**4-Hydroxycinnamic acid sulfate**

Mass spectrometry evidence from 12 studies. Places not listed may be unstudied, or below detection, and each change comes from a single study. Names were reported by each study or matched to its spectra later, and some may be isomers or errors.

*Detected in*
• blood plasma (Mus musculus) [3 studies]
• urine (Homo sapiens) [2 studies]
• cecal contents (Mus musculus) [2 studies]
• blood serum (Mus musculus) [2 studies]
• cecal contents (Mus musculus with Clostridioides difficile) [1 study]
• feces (Mus musculus) [1 study]
• blood plasma (Mus musculus with Plasmodium chabaudi) [1 study]
• cecum (Mus musculus with Escherichia coli) [1 study]
• colon mucosa (Mus musculus) [1 study]
• proximal small intestine contents (Mus musculus) [1 study]
• mid small intestine contents (Mus musculus) [1 study]
• distal small intestine contents (Mus musculus) [1 study]
• blood plasma (Rattus norvegicus) [1 study]

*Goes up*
• luminal contents of the cecum of C57BL/6 mice | amoxicillin vs vehicle | 43x (n=6)
• luminal contents of the colon of C57BL/6 mice | amoxicillin vs vehicle | 22x (n=5)

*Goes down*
• cecal content of cefoperazone-treated adult C57BL/6 mice | 30 h after C. difficile challenge vs before challenge | 4.2x (n=7)